Title: Small molecules identified in extracts of the Brazilian orchid Cyrtopodium glutiniferum

Cyrtopodium glutiniferum is an orchid of the Atlantic Forest in southeastern Brazil. Orchid extracts have a history of use as folk remedies, and this species is reported to make anti-inflammatory compounds. Extracts of the plant were profiled by liquid chromatography with tandem mass spectrometry, and compounds were named by matching their fragment spectra to reference libraries.

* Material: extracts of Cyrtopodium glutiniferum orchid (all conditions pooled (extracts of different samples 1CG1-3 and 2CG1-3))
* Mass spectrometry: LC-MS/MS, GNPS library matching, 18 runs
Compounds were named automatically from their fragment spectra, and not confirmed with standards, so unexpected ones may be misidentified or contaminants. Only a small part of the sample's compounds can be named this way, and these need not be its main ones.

compound	runs seen in
Choline	18/18
N-Acetyltryptophan	18/18
Spermidine	18/18
N-Feruloyl-3-methoxytyramine	17/18
Feruloyltyramine	16/18
Valeryl tyramine	15/18
4-Allyl-2,6-dimethoxyphenol	14/18
Tetrahydroharman-3-carboxylic acid	14/18
Val-Trp	12/18
Arginine	11/18
Agmatine	10/18
N6-Threonylcarbamoyladenosine	10/18
N6-Succinyladenosine	9/18
5'-Deoxy-5'-(methylsulfinyl)adenosine	8/18
Valylphenylalanine	6/18
4-Guanidinobutanoic acid	5/18
pyroGlu-Pro	5/18
Riboflavin	5/18
N-Monomethylarginine	4/18
N,N'-Diacetylputrescine	3/18
Pantothenic acid	3/18
Syringaldehyde	3/18
N-trans-Caffeoyltyramine	2/18
Thr-Phe	2/18

Several hits are hydroxycinnamic acid amides of tyramine or 3-methoxytyramine, such as feruloyltyramine, N-feruloyl-3-methoxytyramine and N-trans-caffeoyltyramine. This family of phenolic amides is widespread in plants. Polyamines and their relatives (spermidine, agmatine, N,N'-diacetylputrescine) and the syringyl phenolics syringaldehyde and 4-allyl-2,6-dimethoxyphenol also appear. The extracts were of the whole plant. The 18 runs come from six extracts, so they are likely repeat runs rather than independent samples.